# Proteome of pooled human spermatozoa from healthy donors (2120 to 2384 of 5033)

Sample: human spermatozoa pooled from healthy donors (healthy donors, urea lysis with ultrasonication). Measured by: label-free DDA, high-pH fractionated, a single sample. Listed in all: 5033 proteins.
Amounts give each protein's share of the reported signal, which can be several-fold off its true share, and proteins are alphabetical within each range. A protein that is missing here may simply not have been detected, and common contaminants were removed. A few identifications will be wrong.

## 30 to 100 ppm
ABR
ACOT7
ADAM10
ALDH18A1
ASNS
ATP13A1
BANF1
BICD2
BLMH
CASP6
CCDC81
CEACAM1
CHMP6
CIAO3
CLIC6
COG4
DAPK2
DEFB105A
DHCR7
DNAI7
DPM1
DRICH1
EFCAB5
ERO1A
EXOC6
FAM98C
GALT
GLRX
GSTM2
H2AZ2/H2AZ1
HDHD5
HNRNPH2
IMPDH1
IZUMO2
IZUMO3
KIF3A
LPIN1
MLYCD
MOB4
MTMR6
MTMR9
MTX2
MYO9B
NDUFA13
NDUFA4
NDUFB7
NUDCD3
NUDT5
NUP107
OPHN1
PELO
PLOD3
PPP3CC
PRELP
PRKAB1
PRKDC
PTPN11
QSOX1
RBX1
RGS22
RNF31
RPS27
RPS5
SCAMP4
SEC24C
SEC62
SEMA3D
SI
SLC39A2
SLC39A7
SLC3A2
SLC5A1
SPATC1
SPPL2C
SRM
SRPRA
STK38L
TIPRL
TMEM258
TMEM33
TRIM21
TSC22D4
TTC1
UBE2M
UFC1
VCPIP1
VPS33A
ZNG1B

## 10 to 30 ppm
AASS
ABCF2
ABRAXAS2
ACAD11
ACADSB
ACAP2
ACTBL2
ACTL6A
ADAM2
ADAM29
AGPS
AKT2
ANGPTL4
ANO6
APAF1
APH1B
ARF5
ARHGEF16
ARHGEF7
ATAD1
ATP11B
ATP5ME
BABAM1
BAX
BCKDHA
BIN1
CAPN7
CASP3
CCDC200
CCDC47
CCDC65
CCS
CDC37L1
CFAP210
CFAP251
CFAP77
CHCHD3
CHM
CHMP2A
CIB1
CLUAP1
COG6
COMMD3
CRACR2A
CTSL
CYCS
DCAF8
DCUN1D1
DHX32
DIP2B
DKKL1
DMAC2L
DNAI4
DNAJB2
DNAL4
DPAGT1
DRC3
DUSP3
EEF1B2
EFEMP1
EFHD2
ERGIC2
ERMP1
FAM24A
FKBP15
FKBP8
FRK
G3BP2
GALK2
GALM
GALNT12
GALNT7
GCLM
GPC1
GPC6
GPR89B/GPR89A
GULP1
HDAC11
HEBP1
HNRNPM
IPO11
IQCD
IQUB
KIAA0513
KLHL22
KPNA3
LGMN
LMNA
LY6K
LYPD4
MAP2K3
MOCS3
MUC15
MYLK
NAA10
NBEAL1
NDUFA12
NDUFB10
NDUFB6
NDUFS8
NPM1
NRBP2
NUBP2
NUDCD1
NUMA1
OTULIN
PAIP1
PARP10
PARP9
PCID2
PCM1
PDCD10
PDK3
PEX11G
PHYHD1
PITPNB
POLR2H
PPIL1
PPIL3
PPL
PPP2R5E
PRKACB
PRKACG
PSEN1
PTER
PTPMT1
RALBP1
RIBC2
RNF126
RPL8
RPS13
SARG
SCYL1
SELENOO
SEPTIN9
SHPK
SLC25A35
SLC31A1
SLC44A2
SMPD1
SNX27
SPATA31H1
SPATA32
SPMIP7
SPMIP9
ST3GAL1
STK24
SYNJ2
TBC1D8
TFCP2
THBS4
TINAGL1
TMED1
TMEM120A
TMEM43
TOLLIP
TPM2
TRAF2
TRAPPC10
TRAPPC5
TRIM69
TSSK1B
TTC21A
TTC21B
TTC29
TUBGCP2
TXLNA
TXNDC2
UAP1L1
UBE4B
UBXN11
UEVLD
VWA5A
WBP2NL
WDR45
YES1
ZDHHC20